# LOC100281960 (60S ribosomal protein L12), Zea mays

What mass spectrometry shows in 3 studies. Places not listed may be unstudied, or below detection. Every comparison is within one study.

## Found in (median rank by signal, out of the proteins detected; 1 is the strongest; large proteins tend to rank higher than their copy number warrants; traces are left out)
* leaf — rank 480 of 1700 (1 study)
* root — rank 590 of 1600 (2 studies, 520 to 670)

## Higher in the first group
* water stress vs well-watered [leaves of drought-tolerant popcorn inbred line L71 (Zea mays var. everta)]: 1.9× (n=3)